== Gallus gallus SNRPB – Small nuclear ribonucleoprotein-associated protein B' ==

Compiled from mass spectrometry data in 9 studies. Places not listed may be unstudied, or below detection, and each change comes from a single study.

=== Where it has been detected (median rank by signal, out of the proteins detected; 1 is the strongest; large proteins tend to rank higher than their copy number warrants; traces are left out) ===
midbrain	rank 520 of 5800 (1 study)
brain	rank 640 of 6300 (1 study)
liver	rank 900 of 5300 (1 study)
bursa of Fabricius (Gallus gallus with Reticuloendotheliosis virus)	rank 1100 of 5600 (1 study)
DT40 cells	rank 1200 of 5100 (2 studies, 550 to 1800)
DF-1 cells (Gallus gallus with Infectious bursal disease virus)	rank 910 of 2900 (1 study)
egg tooth	rank 920 of 1400 (1 study)
upper beak epithelium	rank 960 of 1500 (1 study)
DF-1 cells	rank 1300 of 2800 (1 study)

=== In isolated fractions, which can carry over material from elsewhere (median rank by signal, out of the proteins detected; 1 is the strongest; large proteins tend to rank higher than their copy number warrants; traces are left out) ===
DT40 cells, chromatin	rank 170 of 4200 (1 study)

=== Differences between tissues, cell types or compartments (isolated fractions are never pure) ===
migrasomes (collagen) vs cell body [Gallus gallus embryo cells]: 2.6× lower (n=3)
migrasomes (trypsin) vs cell body [Gallus gallus embryo cells]: 2.4× lower (n=2)